## TPI1 (Triosephosphate isomerase) in Chlorocebus sabaeus

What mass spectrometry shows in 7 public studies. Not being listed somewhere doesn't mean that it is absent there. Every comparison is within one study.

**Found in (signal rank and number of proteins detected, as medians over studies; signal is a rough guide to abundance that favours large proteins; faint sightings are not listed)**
- COS-7 cells [rank 130 of 7900 (1 study)]
- Vero E6 cells (Chlorocebus sabaeus with Severe acute respiratory syndrome coronavirus 2) [rank 130 of 2900 (6 studies, 43 to 1200)]
- Vero E6 cells [rank 1300 of 5100 (2 studies, 360 to 2300)]